**LOC111771768 BTB domain-containing protein, Equus caballus [A0A3Q2KYR8]**

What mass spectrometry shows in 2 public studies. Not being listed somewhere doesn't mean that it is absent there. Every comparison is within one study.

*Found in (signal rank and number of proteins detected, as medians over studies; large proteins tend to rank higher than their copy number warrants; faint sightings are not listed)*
- dental pulp [no. 490 of 880 (1 study)]
- deep digital flexor tendon [no. 2200 of 3900 (1 study)]
- common digital extensor tendon [no. 2300 of 3800 (1 study)]
- superficial digital flexor tendon [no. 2600 of 4600 (1 study)]